## CYP14 – Peptidyl-prolyl cis-trans isomerase in Glycine max

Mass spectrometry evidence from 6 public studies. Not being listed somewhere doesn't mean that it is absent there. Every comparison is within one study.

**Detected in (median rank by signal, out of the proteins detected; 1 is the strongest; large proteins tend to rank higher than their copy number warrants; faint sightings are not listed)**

leaf — #390 of 1900 (3 studies, 320 to 920)
radicle — #1300 of 3100 (1 study)
alternative protein food — #2600 of 4300 (1 study)
root — #3600 of 5500 (1 study)

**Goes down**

flooding (2 days) vs non-flooded, in mutant line — roots including hypocotyl of 4-day-old soybean seedlings, flooding-tolerant mutant line — 4× (n=3)